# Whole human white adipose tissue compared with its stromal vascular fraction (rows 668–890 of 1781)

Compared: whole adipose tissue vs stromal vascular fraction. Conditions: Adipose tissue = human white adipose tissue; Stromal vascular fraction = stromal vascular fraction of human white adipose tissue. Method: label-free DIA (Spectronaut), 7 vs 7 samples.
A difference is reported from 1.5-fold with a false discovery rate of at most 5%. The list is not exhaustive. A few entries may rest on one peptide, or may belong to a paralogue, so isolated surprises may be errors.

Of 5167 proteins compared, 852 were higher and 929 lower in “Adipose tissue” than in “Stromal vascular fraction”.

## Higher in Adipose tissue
{"gene name": "FAIM", "name": "Fas apoptotic inhibitory molecule 1", "factor": "2.6-fold", "same direction in": "4/4"}
{"gene name": "TMEM182", "name": "Transmembrane protein 182", "factor": "2.6-fold", "same direction in": "5/5"}
{"gene name": "DHRS3", "name": "Short-chain dehydrogenase/reductase 3", "factor": "2.6-fold", "same direction in": "6/6"}
{"gene name": "AAMDC", "name": "Mth938 domain-containing protein", "factor": "2.6-fold", "same direction in": "7/7"}
{"gene name": "SCRN3", "name": "Secernin-3", "factor": "2.6-fold", "same direction in": "7/7"}
{"gene name": "ESYT1", "name": "Extended synaptotagmin-1", "factor": "2.6-fold", "same direction in": "7/7"}
{"gene name": "TUBA1C", "name": "Tubulin alpha-1C chain", "factor": "2.6-fold", "same direction in": "7/7"}
{"gene name": "FERMT2", "name": "Fermitin family homolog 2", "factor": "2.5-fold", "same direction in": "7/7"}
{"gene name": "OR1M1", "name": "Olfactory receptor 1M1", "factor": "2.5-fold", "same direction in": "7/7"}
{"gene name": "PSME4", "name": "Proteasome activator complex subunit 4", "factor": "2.5-fold", "same direction in": "3/3"}
{"gene name": "UQCC3", "name": "Ubiquinol-cytochrome-c reductase complex assembly factor 3", "factor": "2.5-fold", "same direction in": "4/4"}
{"gene name": "DDHD2", "name": "Triacylglycerol hydrolase DDHD2", "factor": "2.5-fold", "same direction in": "7/7"}
{"gene name": "DSTYK", "name": "Dual serine/threonine and tyrosine protein kinase", "factor": "2.5-fold", "same direction in": "7/7"}
{"gene name": "ORMDL3", "name": "ORM1-like protein 3", "factor": "2.5-fold", "same direction in": "3/3"}
{"gene name": "PC", "name": "Pyruvate carboxylase, mitochondrial", "factor": "2.5-fold", "same direction in": "7/7"}
{"gene name": "FGL2", "name": "Fibroleukin", "factor": "2.5-fold", "same direction in": "7/7"}
{"gene name": "STUB1", "name": "E3 ubiquitin-protein ligase CHIP", "factor": "2.5-fold", "same direction in": "7/7"}
{"gene name": "CSAD", "name": "Cysteine sulfinic acid decarboxylase", "factor": "2.5-fold", "same direction in": "7/7"}
{"gene name": "EPHX2", "name": "Bifunctional epoxide hydrolase 2", "factor": "2.5-fold", "same direction in": "6/6"}
{"gene name": "GBE1", "name": "1,4-alpha-glucan-branching enzyme", "factor": "2.5-fold", "same direction in": "7/7"}
{"gene name": "HSPB8", "name": "Heat shock protein beta-8", "factor": "2.5-fold", "same direction in": "7/7"}
{"gene name": "ECHDC3", "name": "Enoyl-CoA hydratase domain-containing protein 3, mitochondrial", "factor": "2.5-fold", "same direction in": "7/7"}
{"gene name": "PYGB", "name": "Glycogen phosphorylase, brain form", "factor": "2.5-fold", "same direction in": "7/7"}
{"gene name": "GASK1B", "name": "Golgi-associated kinase 1B", "factor": "2.5-fold", "same direction in": "6/7"}
{"gene name": "TBC1D10A", "name": "TBC1 domain family member 10A", "factor": "2.5-fold", "same direction in": "2/2"}
{"gene name": "ADK", "name": "Adenosine kinase", "factor": "2.5-fold", "same direction in": "7/7"}
{"gene name": "PTPRF", "name": "Receptor-type tyrosine-protein phosphatase F", "factor": "2.5-fold", "same direction in": "6/6"}
{"gene name": "ENSG00000262660", "name": "ENSG00000262660 readthrough, cDNA FLJ60124, highly similar to Mitochondrial dicarboxylate carrier", "factor": "2.4-fold", "same direction in": "4/4"}
{"gene name": "NQO2", "name": "Ribosyldihydronicotinamide dehydrogenase [quinone]", "factor": "2.4-fold", "same direction in": "7/7"}
{"gene name": "PLCL2", "name": "Inactive phospholipase C-like protein 2", "factor": "2.4-fold", "same direction in": "6/7"}
{"gene name": "TMCO4", "name": "Transmembrane and coiled-coil domain-containing protein 4", "factor": "2.4-fold", "same direction in": "5/5"}
{"gene name": "ALAD", "name": "Delta-aminolevulinic acid dehydratase", "factor": "2.4-fold", "same direction in": "7/7"}
{"gene name": "PYGM", "name": "Glycogen phosphorylase, muscle form", "factor": "2.4-fold", "same direction in": "7/7"}
{"gene name": "SLC16A2", "name": "Monocarboxylate transporter 8", "factor": "2.4-fold", "same direction in": "7/7"}
{"gene name": "SNTB1", "name": "Beta-1-syntrophin", "factor": "2.4-fold", "same direction in": "7/7"}
{"gene name": "GGA3", "name": "ADP-ribosylation factor-binding protein GGA3", "factor": "2.4-fold", "same direction in": "3/3"}
{"gene name": "OPLAH", "name": "5-oxoprolinase", "factor": "2.4-fold", "same direction in": "7/7"}
{"gene name": "ARMC1", "name": "Armadillo repeat-containing protein 1", "factor": "2.4-fold", "same direction in": "7/7"}
{"gene name": "FAM107B", "name": "Protein FAM107B", "factor": "2.4-fold", "same direction in": "7/7"}
{"gene name": "DCAF8", "name": "DDB1- and CUL4-associated factor 8", "factor": "2.4-fold", "same direction in": "6/6"}
{"gene name": "ANXA13", "name": "Annexin A13", "factor": "2.4-fold", "same direction in": "7/7"}
{"gene name": "RCC1L", "name": "RCC1-like G exchanging factor-like protein", "factor": "2.4-fold", "same direction in": "4/4"}
{"gene name": "FABP4", "name": "Fatty acid-binding protein, adipocyte", "factor": "2.4-fold", "same direction in": "7/7"}
{"gene name": "KIF15", "name": "Kinesin-like protein KIF15", "factor": "2.4-fold", "same direction in": "7/7"}
{"gene name": "CEBPB", "name": "CCAAT/enhancer-binding protein beta", "factor": "2.4-fold", "same direction in": "2/2"}
{"gene name": "APBB1IP", "name": "Amyloid beta A4 precursor protein-binding family B member 1-interacting protein", "factor": "2.4-fold", "same direction in": "7/7"}
{"gene name": "UFM1", "name": "Ubiquitin-fold modifier 1", "factor": "2.4-fold", "same direction in": "7/7"}
{"gene name": "EHD2", "name": "EH domain-containing protein 2", "factor": "2.4-fold", "same direction in": "7/7"}
{"gene name": "PDE3B", "name": "cGMP-inhibited 3',5'-cyclic phosphodiesterase 3B", "factor": "2.4-fold", "same direction in": "7/7"}
{"gene name": "MAVS", "name": "Mitochondrial antiviral-signaling protein", "factor": "2.4-fold", "same direction in": "7/7"}
{"gene name": "CRTAC1", "name": "Cartilage acidic protein 1", "factor": "2.4-fold", "same direction in": "7/7"}
{"gene name": "SERPING1", "name": "Plasma protease C1 inhibitor", "factor": "2.4-fold", "same direction in": "7/7"}
{"gene name": "ALDH5A1", "name": "Succinate-semialdehyde dehydrogenase, mitochondrial", "factor": "2.4-fold", "same direction in": "7/7"}
{"gene name": "RNF20", "name": "E3 ubiquitin-protein ligase BRE1A", "factor": "2.4-fold", "same direction in": "4/4"}
{"gene name": "NCOR2", "name": "Nuclear receptor corepressor 2", "factor": "2.4-fold", "same direction in": "3/3"}
{"gene name": "PTPRS", "name": "Receptor-type tyrosine-protein phosphatase S", "factor": "2.4-fold", "same direction in": "7/7"}
{"gene name": "SNTB2", "name": "Beta-2-syntrophin", "factor": "2.3-fold", "same direction in": "7/7"}
{"gene name": "SAA4", "name": "Serum amyloid A-4 protein", "factor": "2.3-fold", "same direction in": "7/7"}
{"gene name": "MYO1C", "name": "Unconventional myosin-Ic", "factor": "2.3-fold", "same direction in": "7/7"}
{"gene name": "IGSF8", "name": "Immunoglobulin superfamily member 8", "factor": "2.3-fold", "same direction in": "7/7"}
{"gene name": "RALA", "name": "Ras-related protein Ral-A", "factor": "2.3-fold", "same direction in": "7/7"}
{"gene name": "DBI", "name": "Acyl-CoA-binding protein", "factor": "2.3-fold", "same direction in": "6/7"}
{"gene name": "RASA4B/RASA4", "name": "Ras GTPase-activating protein 4B", "factor": "2.3-fold", "same direction in": "7/7"}
{"gene name": "RAB9A", "name": "Ras-related protein Rab-9A", "factor": "2.3-fold", "same direction in": "7/7"}
{"gene name": "ALDH9A1", "name": "4-trimethylaminobutyraldehyde dehydrogenase", "factor": "2.3-fold", "same direction in": "7/7"}
{"gene name": "LDAH", "name": "Lipid droplet-associated hydrolase", "factor": "2.3-fold", "same direction in": "6/7"}
{"gene name": "REEP3", "name": "Receptor expression-enhancing protein 3", "factor": "2.3-fold", "same direction in": "7/7"}
{"gene name": "AKT2", "name": "RAC-beta serine/threonine-protein kinase", "factor": "2.3-fold", "same direction in": "7/7"}
{"gene name": "BSDC1", "name": "BSD domain-containing protein 1", "factor": "2.3-fold", "same direction in": "7/7"}
{"gene name": "CES2", "name": "Cocaine esterase", "factor": "2.3-fold", "same direction in": "7/7"}
{"gene name": "SCRN2", "name": "Secernin-2", "factor": "2.3-fold", "same direction in": "7/7"}
{"gene name": "SELENBP1", "name": "Methanethiol oxidase", "factor": "2.3-fold", "same direction in": "7/7"}
{"gene name": "SOS1", "name": "Son of sevenless homolog 1", "factor": "2.3-fold", "same direction in": "7/7"}
{"gene name": "ABHD15", "name": "Protein ABHD15", "factor": "2.3-fold", "same direction in": "7/7"}
{"gene name": "PSMB5", "name": "Proteasome subunit beta type-5", "factor": "2.3-fold", "same direction in": "7/7"}
{"gene name": "PALMD", "name": "Palmdelphin", "factor": "2.3-fold", "same direction in": "7/7"}
{"gene name": "RGCC", "name": "Regulator of cell cycle RGCC", "factor": "2.3-fold", "same direction in": "7/7"}
{"gene name": "PGRMC2", "name": "Membrane-associated progesterone receptor component 2", "factor": "2.3-fold", "same direction in": "7/7"}
{"gene name": "CD99L2", "name": "CD99 antigen-like protein 2", "factor": "2.3-fold", "same direction in": "7/7"}
{"gene name": "NECAP1", "name": "Adaptin ear-binding coat-associated protein 1", "factor": "2.3-fold", "same direction in": "2/2"}
{"gene name": "RPAP1", "name": "RNA polymerase II-associated protein 1", "factor": "2.3-fold", "same direction in": "4/4"}
{"gene name": "AKT1", "name": "RAC-alpha serine/threonine-protein kinase", "factor": "2.3-fold", "same direction in": "7/7"}
{"gene name": "VIM", "name": "Vimentin", "factor": "2.3-fold", "same direction in": "7/7"}
{"gene name": "HCAR3", "name": "Hydroxycarboxylic acid receptor 3", "factor": "2.3-fold", "same direction in": "6/6"}
{"gene name": "ACBD5", "name": "Acyl-CoA-binding domain-containing protein 5", "factor": "2.3-fold", "same direction in": "6/6"}
{"gene name": "GNG2", "name": "Guanine nucleotide-binding protein G(I)/G(S)/G(O) subunit gamma-2", "factor": "2.3-fold", "same direction in": "7/7"}
{"gene name": "STX8", "name": "Syntaxin-8", "factor": "2.3-fold", "same direction in": "7/7"}
{"gene name": "DHRS1", "name": "Dehydrogenase/reductase SDR family member 1", "factor": "2.3-fold", "same direction in": "7/7"}
{"gene name": "MAL2", "name": "Protein MAL2", "factor": "2.3-fold", "same direction in": "6/7"}
{"gene name": "COA6", "name": "Cytochrome c oxidase assembly factor 6 homolog", "factor": "2.2-fold", "same direction in": "7/7"}
{"gene name": "ITGA7", "name": "Integrin alpha-7", "factor": "2.2-fold", "same direction in": "7/7"}
{"gene name": "TOMM70", "name": "Mitochondrial import receptor subunit TOM70", "factor": "2.2-fold", "same direction in": "7/7"}
{"gene name": "HACL1", "name": "2-hydroxyacyl-CoA lyase 1", "factor": "2.2-fold", "same direction in": "6/6"}
{"gene name": "SHMT1", "name": "Serine hydroxymethyltransferase, cytosolic", "factor": "2.2-fold", "same direction in": "7/7"}
{"gene name": "DMGDH", "name": "Dimethylglycine dehydrogenase, mitochondrial", "factor": "2.2-fold", "same direction in": "6/6"}
{"gene name": "FAM180B", "name": "Protein FAM180B", "factor": "2.2-fold", "same direction in": "7/7"}
{"gene name": "DYNLT1", "name": "Dynein light chain Tctex-type 1", "factor": "2.2-fold", "same direction in": "2/2"}
{"gene name": "GPX4", "name": "Phospholipid hydroperoxide glutathione peroxidase GPX4", "factor": "2.2-fold", "same direction in": "7/7"}
{"gene name": "RMDN3", "name": "Regulator of microtubule dynamics protein 3", "factor": "2.2-fold", "same direction in": "7/7"}
{"gene name": "TJP2", "name": "Tight junction protein 2", "factor": "2.2-fold", "same direction in": "7/7"}
{"gene name": "ILK", "name": "Scaffold protein ILK", "factor": "2.2-fold", "same direction in": "7/7"}
{"gene name": "TKT", "name": "Transketolase", "factor": "2.2-fold", "same direction in": "7/7"}
{"gene name": "PODN", "name": "Podocan", "factor": "2.2-fold", "same direction in": "7/7"}
{"gene name": "TOLLIP", "name": "Toll-interacting protein", "factor": "2.2-fold", "same direction in": "7/7"}
{"gene name": "BCL2L13", "name": "Bcl-2-like protein 13", "factor": "2.2-fold", "same direction in": "6/7"}
{"gene name": "ALDH2", "name": "Aldehyde dehydrogenase, mitochondrial", "factor": "2.2-fold", "same direction in": "7/7"}
{"gene name": "MPRIP", "name": "Isoform of Q6WCQ1, Myosin phosphatase Rho-interacting protein", "factor": "2.2-fold", "same direction in": "7/7"}
{"gene name": "PLCD3", "name": "1-phosphatidylinositol 4,5-bisphosphate phosphodiesterase delta-3", "factor": "2.2-fold", "same direction in": "7/7"}
{"gene name": "SCIN", "name": "Scinderin", "factor": "2.2-fold", "same direction in": "5/6"}
{"gene name": "POR", "name": "NADPH--cytochrome P450 reductase", "factor": "2.2-fold", "same direction in": "7/7"}
{"gene name": "VTI1B", "name": "Vesicle transport through interaction with t-SNAREs homolog 1B", "factor": "2.2-fold", "same direction in": "7/7"}

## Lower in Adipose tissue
{"symbol": "SQOR", "protein": "Sulfide:quinone oxidoreductase, mitochondrial", "factor": "2.3-fold", "same direction in": "7/7"}
{"symbol": "PARP1", "protein": "Poly [ADP-ribose] polymerase 1", "factor": "2.3-fold", "same direction in": "7/7"}
{"symbol": "MTA2", "protein": "Metastasis-associated protein MTA2", "factor": "2.3-fold", "same direction in": "7/7"}
{"symbol": "BTNL9", "protein": "Butyrophilin-like protein 9", "factor": "2.3-fold", "same direction in": "7/7"}
{"symbol": "MAN2B1", "protein": "Lysosomal alpha-mannosidase", "factor": "2.3-fold", "same direction in": "7/7"}
{"symbol": "UBR5", "protein": "E3 ubiquitin-protein ligase UBR5", "factor": "2.3-fold", "same direction in": "4/4"}
{"symbol": "PSMB9", "protein": "Proteasome subunit beta type-9", "factor": "2.3-fold", "same direction in": "7/7"}
{"symbol": "SMU1", "protein": "WD40 repeat-containing protein SMU1", "factor": "2.3-fold", "same direction in": "6/6"}
{"symbol": "PSIP1", "protein": "PC4 and SFRS1-interacting protein", "factor": "2.3-fold", "same direction in": "7/7"}
{"symbol": "TIMP3", "protein": "Metalloproteinase inhibitor 3", "factor": "2.3-fold", "same direction in": "7/7"}
{"symbol": "GUSB", "protein": "Beta-glucuronidase", "factor": "2.3-fold", "same direction in": "7/7"}
{"symbol": "DHX15", "protein": "ATP-dependent RNA helicase DHX15", "factor": "2.3-fold", "same direction in": "7/7"}
{"symbol": "SCPEP1", "protein": "Retinoid-inducible serine carboxypeptidase", "factor": "2.3-fold", "same direction in": "5/5"}
{"symbol": "APOM", "protein": "Apolipoprotein M", "factor": "2.3-fold", "same direction in": "7/7"}
{"symbol": "SSR4", "protein": "Translocon-associated protein subunit delta", "factor": "2.3-fold", "same direction in": "7/7"}
{"symbol": "FABP3", "protein": "Fatty acid-binding protein, heart", "factor": "2.3-fold", "same direction in": "4/4"}
{"symbol": "TAP2", "protein": "Antigen peptide transporter 2", "factor": "2.3-fold", "same direction in": "6/6"}
{"symbol": "PSMB10", "protein": "Proteasome subunit beta type-10", "factor": "2.3-fold", "same direction in": "7/7"}
{"symbol": "PID1", "protein": "PTB-containing, cubilin and LRP1-interacting protein", "factor": "2.3-fold", "same direction in": "5/5"}
{"symbol": "QSOX1", "protein": "Sulfhydryl oxidase 1", "factor": "2.3-fold", "same direction in": "2/2"}
{"symbol": "ACE", "protein": "Angiotensin-converting enzyme", "factor": "2.3-fold", "same direction in": "7/7"}
{"symbol": "ATP1B1", "protein": "Sodium/potassium-transporting ATPase subunit beta-1", "factor": "2.3-fold", "same direction in": "3/3"}
{"symbol": "DDX39B", "protein": "Spliceosome RNA helicase DDX39B", "factor": "2.3-fold", "same direction in": "7/7"}
{"symbol": "DDX46", "protein": "Isoform of Q7L014, RNA helicase", "factor": "2.3-fold", "same direction in": "7/7"}
{"symbol": "GGH", "protein": "Gamma-glutamyl hydrolase", "factor": "2.2-fold", "same direction in": "5/5"}
{"symbol": "RCC2", "protein": "Protein RCC2", "factor": "2.2-fold", "same direction in": "5/5"}
{"symbol": "MPDU1", "protein": "Mannose-P-dolichol utilization defect 1 protein", "factor": "2.2-fold", "same direction in": "7/7"}
{"symbol": "RPL30", "protein": "Large ribosomal subunit protein eL30", "factor": "2.2-fold", "same direction in": "7/7"}
{"symbol": "NOLC1", "protein": "Nucleolar and coiled-body phosphoprotein 1", "factor": "2.2-fold", "same direction in": "6/6"}
{"symbol": "ARHGDIB", "protein": "Rho GDP-dissociation inhibitor 2", "factor": "2.2-fold", "same direction in": "7/7"}
{"symbol": "TRIM26", "protein": "Tripartite motif-containing protein 26", "factor": "2.2-fold", "same direction in": "4/4"}
{"symbol": "HNRNPAB", "protein": "Heterogeneous nuclear ribonucleoprotein A/B", "factor": "2.2-fold", "same direction in": "7/7"}
{"symbol": "PSPC1", "protein": "Paraspeckle component 1", "factor": "2.2-fold", "same direction in": "5/5"}
{"symbol": "PPP4R2", "protein": "Serine/threonine-protein phosphatase 4 regulatory subunit 2", "factor": "2.2-fold", "same direction in": "6/6"}
{"symbol": "AGA", "protein": "N(4)-(beta-N-acetylglucosaminyl)-L-asparaginase", "factor": "2.2-fold", "same direction in": "6/6"}
{"symbol": "ACTR2", "protein": "Actin-related protein 2", "factor": "2.2-fold", "same direction in": "7/7"}
{"symbol": "WDR18", "protein": "WD repeat-containing protein 18", "factor": "2.2-fold", "same direction in": "5/5"}
{"symbol": "H1-10", "protein": "Histone H1.10", "factor": "2.2-fold", "same direction in": "7/7"}
{"symbol": "PLOD3", "protein": "Multifunctional procollagen lysine hydroxylase and glycosyltransferase LH3", "factor": "2.2-fold", "same direction in": "7/7"}
{"symbol": "MFSD10", "protein": "Major facilitator superfamily domain-containing protein 10", "factor": "2.2-fold", "same direction in": "7/7"}
{"symbol": "ITSN2", "protein": "Intersectin-2", "factor": "2.2-fold", "same direction in": "6/6"}
{"symbol": "BASP1", "protein": "Brain acid soluble protein 1", "factor": "2.2-fold", "same direction in": "7/7"}
{"symbol": "DDB2", "protein": "DNA damage-binding protein 2", "factor": "2.2-fold", "same direction in": "3/3"}
{"symbol": "DNAJB11", "protein": "DnaJ homolog subfamily B member 11", "factor": "2.2-fold", "same direction in": "7/7"}
{"symbol": "AP2S1", "protein": "AP-2 complex subunit sigma", "factor": "2.2-fold", "same direction in": "7/7"}
{"symbol": "ME2", "protein": "NAD-dependent malic enzyme, mitochondrial", "factor": "2.2-fold", "same direction in": "7/7"}
{"symbol": "ALDH3B1", "protein": "Aldehyde dehydrogenase family 3 member B1", "factor": "2.2-fold", "same direction in": "6/6"}
{"symbol": "FAM3C", "protein": "Protein FAM3C", "factor": "2.2-fold", "same direction in": "6/6"}
{"symbol": "CTSC", "protein": "Dipeptidyl peptidase 1", "factor": "2.2-fold", "same direction in": "7/7"}
{"symbol": "GK", "protein": "Glycerol kinase", "factor": "2.2-fold", "same direction in": "5/5"}
{"symbol": "BNIP2", "protein": "BCL2/adenovirus E1B 19 kDa protein-interacting protein 2", "factor": "2.2-fold", "same direction in": "5/5"}
{"symbol": "SRSF2", "protein": "Serine/arginine-rich splicing factor 2", "factor": "2.2-fold", "same direction in": "5/5"}
{"symbol": "DPYSL2", "protein": "Isoform of Q16555, Dihydropyrimidinase-related protein 2", "factor": "2.2-fold", "same direction in": "7/7"}
{"symbol": "SLC44A2", "protein": "Choline transporter-like protein 2", "factor": "2.2-fold", "same direction in": "7/7"}
{"symbol": "VAMP8", "protein": "Vesicle-associated membrane protein 8", "factor": "2.2-fold", "same direction in": "7/7"}
{"symbol": "DNAJC9", "protein": "DnaJ homolog subfamily C member 9", "factor": "2.2-fold", "same direction in": "7/7"}
{"symbol": "CYP27A1", "protein": "Sterol 26-hydroxylase, mitochondrial", "factor": "2.2-fold", "same direction in": "4/4"}
{"symbol": "UBE2L6", "protein": "Ubiquitin/ISG15-conjugating enzyme E2 L6", "factor": "2.2-fold", "same direction in": "6/6"}
{"symbol": "HLA-B", "protein": "HLA class I histocompatibility antigen, B alpha chain", "factor": "2.2-fold", "same direction in": "7/7"}
{"symbol": "PIP4K2A", "protein": "Phosphatidylinositol 5-phosphate 4-kinase type-2 alpha", "factor": "2.2-fold", "same direction in": "7/7"}
{"symbol": "LGALS9", "protein": "Galectin-9", "factor": "2.2-fold", "same direction in": "6/6"}
{"symbol": "DUS3L", "protein": "tRNA-dihydrouridine(47) synthase [NAD(P)(+)]-like", "factor": "2.2-fold", "same direction in": "2/2"}
{"symbol": "PTPN9", "protein": "Tyrosine-protein phosphatase non-receptor type 9", "factor": "2.2-fold", "same direction in": "5/5"}
{"symbol": "IQGAP2", "protein": "Ras GTPase-activating-like protein IQGAP2", "factor": "2.2-fold", "same direction in": "7/7"}
{"symbol": "S100A4", "protein": "Protein S100-A4", "factor": "2.1-fold", "same direction in": "7/7"}
{"symbol": "WDR5", "protein": "WD repeat-containing protein 5", "factor": "2.1-fold", "same direction in": "7/7"}
{"symbol": "SHMT2", "protein": "Serine hydroxymethyltransferase, mitochondrial", "factor": "2.1-fold", "same direction in": "7/7"}
{"symbol": "FBP1", "protein": "Fructose-1,6-bisphosphatase 1", "factor": "2.1-fold", "same direction in": "7/7"}
{"symbol": "PDS5A", "protein": "Sister chromatid cohesion protein PDS5 homolog A", "factor": "2.1-fold", "same direction in": "7/7"}
{"symbol": "SDF2L1", "protein": "Stromal cell-derived factor 2-like protein 1", "factor": "2.1-fold", "same direction in": "5/5"}
{"symbol": "P4HA2", "protein": "Prolyl 4-hydroxylase subunit alpha-2", "factor": "2.1-fold", "same direction in": "4/4"}
{"symbol": "AKAP9", "protein": "A-kinase anchor protein 9", "factor": "2.1-fold", "same direction in": "4/4"}
{"symbol": "DDOST", "protein": "Dolichyl-diphosphooligosaccharide--protein glycosyltransferase 48 kDa subunit", "factor": "2.1-fold", "same direction in": "7/7"}
{"symbol": "AKR1B1", "protein": "Aldo-keto reductase family 1 member B1", "factor": "2.1-fold", "same direction in": "7/7"}
{"symbol": "EDNRA", "protein": "Endothelin-1 receptor", "factor": "2.1-fold", "same direction in": "5/5"}
{"symbol": "ARSD", "protein": "Arylsulfatase D", "factor": "2.1-fold", "same direction in": "2/2"}
{"symbol": "PSMB8", "protein": "Proteasome subunit beta type-8", "factor": "2.1-fold", "same direction in": "7/7"}
{"symbol": "GTF2A2", "protein": "Transcription initiation factor IIA subunit 2", "factor": "2.1-fold", "same direction in": "4/4"}
{"symbol": "F2", "protein": "Prothrombin", "factor": "2.1-fold", "same direction in": "7/7"}
{"symbol": "BUB3", "protein": "Mitotic checkpoint protein BUB3", "factor": "2.1-fold", "same direction in": "7/7"}
{"symbol": "IK", "protein": "Protein Red", "factor": "2.1-fold", "same direction in": "5/5"}
{"symbol": "INPPL1", "protein": "Phosphatidylinositol 3,4,5-trisphosphate 5-phosphatase 2", "factor": "2.1-fold", "same direction in": "3/3"}
{"symbol": "APTX", "protein": "Aprataxin", "factor": "2.1-fold", "same direction in": "4/4"}
{"symbol": "ABCB7", "protein": "Iron-sulfur clusters transporter ABCB7, mitochondrial", "factor": "2.1-fold", "same direction in": "7/7"}
{"symbol": "VRK1", "protein": "Serine/threonine-protein kinase VRK1", "factor": "2.1-fold", "same direction in": "2/2"}
{"symbol": "ATP6V0D1", "protein": "V-type proton ATPase subunit d 1", "factor": "2.1-fold", "same direction in": "7/7"}
{"symbol": "DNAJC16", "protein": "DnaJ homolog subfamily C member 16", "factor": "2.1-fold", "same direction in": "7/7"}
{"symbol": "RECQL", "protein": "ATP-dependent DNA helicase Q1", "factor": "2.1-fold", "same direction in": "7/7"}
{"symbol": "CA4", "protein": "Carbonic anhydrase 4", "factor": "2.1-fold", "same direction in": "7/7"}
{"symbol": "ANXA4", "protein": "Annexin A4", "factor": "2.1-fold", "same direction in": "7/7"}
{"symbol": "PFN1", "protein": "Profilin-1", "factor": "2.1-fold", "same direction in": "7/7"}
{"symbol": "APEX1", "protein": "DNA repair nuclease/redox regulator APEX1", "factor": "2.1-fold", "same direction in": "7/7"}
{"symbol": "SEPTIN5", "protein": "Septin-5", "factor": "2.1-fold", "same direction in": "4/4"}
{"symbol": "PRKCA", "protein": "Protein kinase C alpha type", "factor": "2.1-fold", "same direction in": "7/7"}
{"symbol": "HLA-C", "protein": "HLA class I histocompatibility antigen, C alpha chain", "factor": "2.1-fold", "same direction in": "7/7"}
{"symbol": "XRCC6", "protein": "X-ray repair cross-complementing protein 6", "factor": "2.1-fold", "same direction in": "7/7"}
{"symbol": "STAG1", "protein": "Cohesin subunit SA-1", "factor": "2.1-fold", "same direction in": "7/7"}
{"symbol": "RPA3", "protein": "Replication protein A 14 kDa subunit", "factor": "2.1-fold", "same direction in": "7/7"}
{"symbol": "RPL18A", "protein": "Large ribosomal subunit protein eL20", "factor": "2.1-fold", "same direction in": "7/7"}
{"symbol": "DPF2", "protein": "Zinc finger protein ubi-d4", "factor": "2.1-fold", "same direction in": "3/3"}
{"symbol": "LRCH1", "protein": "Leucine-rich repeat and calponin homology domain-containing protein 1", "factor": "2.1-fold", "same direction in": "4/4"}
{"symbol": "PDIA4", "protein": "Protein disulfide-isomerase A4", "factor": "2.1-fold", "same direction in": "7/7"}
{"symbol": "ANP32B", "protein": "Acidic leucine-rich nuclear phosphoprotein 32 family member B", "factor": "2.1-fold", "same direction in": "7/7"}
{"symbol": "GGT5", "protein": "Glutathione hydrolase 5 proenzyme", "factor": "2.1-fold", "same direction in": "7/7"}
{"symbol": "SRSF6", "protein": "Serine/arginine-rich splicing factor 6", "factor": "2.1-fold", "same direction in": "6/7"}
{"symbol": "FHIP1B", "protein": "FHF complex subunit HOOK-interacting protein 1B", "factor": "2.1-fold", "same direction in": "2/2"}
{"symbol": "STK10", "protein": "Serine/threonine-protein kinase 10", "factor": "2.1-fold", "same direction in": "5/5"}
{"symbol": "NOP56", "protein": "Nucleolar protein 56", "factor": "2.1-fold", "same direction in": "7/7"}
{"symbol": "RAC3", "protein": "Ras-related C3 botulinum toxin substrate 3", "factor": "2.1-fold", "same direction in": "6/6"}
{"symbol": "ALDH1L2", "protein": "Mitochondrial 10-formyltetrahydrofolate dehydrogenase", "factor": "2.1-fold", "same direction in": "6/6"}
{"symbol": "C11orf98", "protein": "Uncharacterized protein C11orf98", "factor": "2.1-fold", "same direction in": "3/3"}
{"symbol": "XRCC5", "protein": "X-ray repair cross-complementing protein 5", "factor": "2.1-fold", "same direction in": "7/7"}